## CPS1 (Uncharacterized protein), Gallus gallus

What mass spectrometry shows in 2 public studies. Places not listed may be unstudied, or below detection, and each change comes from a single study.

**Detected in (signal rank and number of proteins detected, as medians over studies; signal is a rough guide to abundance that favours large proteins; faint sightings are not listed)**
• chondrogenic micromass culture  #760 of 5900 (1 study)
• midbrain  #1700 of 5800 (1 study)

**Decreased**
• day 15 vs day 1 of chondrogenic culture, in chondrogenic micromass cultures from chicken embryonic limb bud chondroprogenitor cells: 3-fold (n=3)
• day 6 vs day 1 of chondrogenic culture, in chondrogenic micromass cultures from chicken embryonic limb bud chondroprogenitor cells: 1.8-fold (n=3)